== Bos taurus NEDD8-activating enzyme E1 catalytic subunit (UBA3) [Q0P5I7] ==

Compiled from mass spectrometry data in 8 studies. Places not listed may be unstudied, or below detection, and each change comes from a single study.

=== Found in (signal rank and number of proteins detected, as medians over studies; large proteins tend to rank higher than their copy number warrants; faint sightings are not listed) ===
• submandibular gland — no. 1100 of 3100 (1 study)
• granulosa cells — no. 2100 of 4100 (1 study)
• arcuate nucleus — no. 2400 of 4300 (1 study)
• MDBK cells (Bos taurus with Caprine alphaherpesvirus 1) — no. 2100 of 3100 (1 study)
• testis — no. 2500 of 4400 (1 study)
• MDBK cells — no. 2200 of 3100 (1 study)
• anterior pituitary — no. 2400 of 3800 (1 study)
• kidney — no. 3100 of 5200 (1 study)
• myoblasts — no. 3100 of 4800 (1 study)